== Ighg2c (Immunoglobulin heavy constant gamma 2C) in Mus musculus [F6TQW2] ==

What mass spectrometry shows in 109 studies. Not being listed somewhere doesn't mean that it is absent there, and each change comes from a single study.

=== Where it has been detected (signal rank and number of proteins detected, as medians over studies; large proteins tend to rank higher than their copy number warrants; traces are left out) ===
  cerebrospinal fluid | rank 63 of 1800 (5 studies, 27 to 210)
  peritoneal fluid | rank 36 of 160 (1 study)
  blood plasma | rank 76 of 340 (7 studies, 39 to 390)
  thoracic aorta | rank 430 of 7900 (1 study)
  astrocytes | rank 380 of 6200 (1 study)
  tendon | rank 270 of 2300 (1 study)
  cecal submucosal edema | rank 260 of 2100 (1 study)
  aortic arch | rank 120 of 390 (1 study)
  blood plasma (Mus musculus with Candida albicans) | rank 140 of 450 (1 study)
  bronchoalveolar lavage fluid | rank 130 of 320 (1 study)
  stomach | rank 740 of 8000 (2 studies, 650 to 840)
  ileum (Mus musculus with Schistosoma mansoni) | rank 280 of 1100 (1 study)
  testis | rank 840 of 7200 (3 studies, 630 to 2200)
  carotid artery | rank 180 of 300 (1 study)
  sperm | rank 540 of 2700 (1 study)
  gonadal white adipose tissue | rank 390 of 1000 (1 study)
  right ventricle | rank 860 of 4900 (3 studies, 740 to 1500)
  left ventricle | rank 860 of 4800 (3 studies, 740 to 1300)
  triceps brachii muscle | rank 570 of 2000 (1 study)
  cornea | rank 420 of 880 (1 study)
  blood myeloid cells | rank 1100 of 6000 (1 study)
  gonadal white adipocytes | rank 1300 of 7600 (1 study)
  heart | rank 940 of 3600 (15 studies, middle half 620 to 1400)
  cornea (Mus musculus with Homo sapiens) | rank 460 of 830 (1 study)
  ileum | rank 540 of 1100 (1 study)
  feces (microbial community with Mus musculus) | rank 450 of 750 (1 study)
  intestine | rank 1300 of 6000 (4 studies, 1000 to 2200)
  skin | rank 890 of 2700 (3 studies, 480 to 1400)
  right atrium | rank 1300 of 5500 (1 study)
  tibialis anterior muscle | rank 1000 of 3000 (1 study)
  skeletal muscle | rank 980 of 2800 (5 studies, 360 to 1700)
  lineage-negative bone marrow cells | rank 1200 of 4000 (1 study)
  forepaw | rank 1200 of 3500 (1 study)
  left atrium | rank 1600 of 5500 (1 study)
  back skin | rank 1300 of 3600 (1 study)
  reticulocytes | rank 1000 of 2000 (1 study)
  olfactory bulb | rank 1600 of 3600 (1 study)
  liver | rank 1900 of 4800 (21 studies, middle half 1600 to 2400)
  splenic red pulp macrophages | rank 2200 of 6400 (1 study)
  blood basophils | rank 1700 of 3700 (1 study)
  bone marrow monocytes | rank 1800 of 4100 (1 study)
  aorta | rank 1300 of 1900 (5 studies, 120 to 2500)
  quadriceps muscle | rank 1800 of 3100 (1 study)
  pancreas | rank 3200 of 7900 (1 study)
  spinal cord | rank 2200 of 3300 (1 study)
  nucleus pulposus | rank 2600 of 4300 (1 study)
  brain | rank 3700 of 7300 (4 studies, 2800 to 4300)
  midbrain | rank 3200 of 5100 (1 study)
  cardiomyocytes | rank 3300 of 5500 (1 study)
  peritoneal macrophages | rank 4000 of 6800 (1 study)
  cortex | rank 3600 of 5400 (2 studies, 2700 to 4600)
  nucleus accumbens | rank 3600 of 5400 (1 study)
  hippocampus | rank 4500 of 7100 (4 studies, 2700 to 5600)
  intestinal epithelial cells | rank 5000 of 7300 (1 study)

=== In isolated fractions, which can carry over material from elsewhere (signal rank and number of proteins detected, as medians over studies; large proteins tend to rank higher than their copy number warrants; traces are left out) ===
  blood serum, HDL | rank 57 of 610 (1 study)
  blood plasma, depleted of abundant proteins | rank 24 of 87 (1 study)
  heart, membranes | rank 260 of 2700 (1 study)
  blood serum, VLDL | rank 190 of 960 (1 study)
  Engelbreth-Holm-Swarm sarcoma, extracellular matrix | rank 250 of 1600 (1 study)
  lung, soluble fraction | rank 380 of 1900 (1 study)
  lung, insoluble fraction | rank 410 of 2000 (1 study)
  kidney, nuclear extract | rank 960 of 7200 (1 study)
  tail tendon, soluble fraction | rank 720 of 2600 (1 study)
  lung, nuclear extract | rank 1700 of 7400 (1 study)

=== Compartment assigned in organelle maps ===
  cytoplasm | liver

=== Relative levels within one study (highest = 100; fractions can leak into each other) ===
  kidney 100, liver 95, brain 30

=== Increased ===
  angiotensin II infusion vs saline [aorta segments of adult male Apoe-/- mice]: 1.5-fold (n=48)
  high-fat diet vs regular chow diet, 3 months [aorta of Ldlr-deficient mice]: 1.8-fold (n=4)
  high-fat diet vs regular chow diet, 6 months [aorta of Ldlr-deficient mice]: 2.5-fold (n=4)
  smooth muscle Srf knockout vs Cre-negative control [whole aorta of Srf-floxed mice treated with tamoxifen]: 1.9-fold (n=6)
  endurance exercise vs no exercise, both on a high-fat diet [blood plasma of male C57BL/6J mice]: 2.6-fold (n=11)
  12 days after Trypanosoma brucei brucei infection vs before infection, in control Black mice [blood plasma of C57BL/6 (Black) mice]: 19-fold (n=3)
  12 days after Trypanosoma brucei brucei infection vs before infection, in haptoglobin-knockout mice [blood plasma of haptoglobin-knockout mice]: 140-fold (n=3)
  unstable plaque vs healthy plaque-free artery [carotid artery and aortic vessel segments of ApoE-/- C57BL/6J mice on a high-fat diet after tandem stenosis surgery]: 2.4-fold (n=8)
  unilateral ureteral obstruction vs sham operation [kidney of adult mice]: 2.1-fold (n=5)
  bleomycin vs saline, in Vcan heterozygous mice [lung tissue of mice]: 6.3-fold (n=3)
  cerulein-induced acute pancreatitis vs sham [pancreas of mice]: 2.3-fold (n=6)
  Ube2h conditional knockout vs wild type [sorted blood reticulocytes of mice]: 1.6-fold (n=3)

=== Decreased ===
  chronic inflammation vs control, in CD11b-low precursors [Ly6C-high CD11b-low monocytes (homeostatic osteoclast precursors) sorted from bone marrow of mice]: 1.6-fold (n=4)
  wild-type Citrobacter rodentium infection vs uninfected [intestinal epithelial cells isolated from the colon of mice]: 1.7-fold (n=2)
  4 weeks vs 1 week of age [kidney of C57BL/6J mice]: 12-fold (n=10)
  4 weeks vs 1 week of age [liver of C57BL/6J mice]: 5-fold (n=10)

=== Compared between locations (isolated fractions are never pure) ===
  CD11b-high vs CD11b-low precursors, both from control mice [Mus musculus bone marrow monocytes]: 1.6-fold higher (n=4)
  kidney vs brain [Mus musculus]: 3.3-fold higher (n=2)
  kidney vs liver, ZT4 [Mus musculus nuclear extract]: 6.4-fold higher (n=3)
  liver vs brain [Mus musculus]: 3.2-fold higher (n=2)
  lung vs liver, ZT10 [Mus musculus nuclear extract]: 2.3-fold higher (n=3)